BCL2 associated X, apoptosis regulator (BAX) in Chlorocebus sabaeus

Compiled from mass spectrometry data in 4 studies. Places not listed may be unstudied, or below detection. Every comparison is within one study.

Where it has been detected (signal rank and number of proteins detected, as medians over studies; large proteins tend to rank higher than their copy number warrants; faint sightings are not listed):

- Vero E6 cells (Chlorocebus sabaeus with Severe acute respiratory syndrome coronavirus 2) | #1500 of 4400 (3 studies, 620 to 3200)
- COS-7 cells | #2100 of 7900 (1 study)
- Vero E6 cells | #3200 of 6100 (1 study)